## slc-30a9 (Proton-coupled zinc antiporter SLC30A9, mitochondrial), Caenorhabditis elegans

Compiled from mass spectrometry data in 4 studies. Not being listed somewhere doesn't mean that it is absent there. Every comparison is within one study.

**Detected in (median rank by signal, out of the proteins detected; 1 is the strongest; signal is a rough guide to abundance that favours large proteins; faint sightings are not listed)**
whole animal	no. 2800 of 5500 (2 studies, 2500 to 3100)
whole organism	no. 3000 of 5300 (1 study)
young adult	no. 2900 of 4900 (1 study)